# Zea mays LOC100382057 Ubiquitin-conjugating enzyme E2 variant 1C [C0P3Z8]

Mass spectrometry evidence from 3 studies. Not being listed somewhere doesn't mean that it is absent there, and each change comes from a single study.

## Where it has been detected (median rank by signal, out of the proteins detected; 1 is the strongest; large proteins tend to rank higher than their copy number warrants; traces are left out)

leaf [#1200 of 1700 (1 study)]
root [#2600 of 5200 (1 study)]

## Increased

SLB-resistant line L66 vs susceptible line L51, 4 days after B. maydis inoculation, in leaves of popcorn (Zea mays) inbred plants at V4 stage inoculated with Bipolaris maydis: quantified only in resistant 4 days (n=3)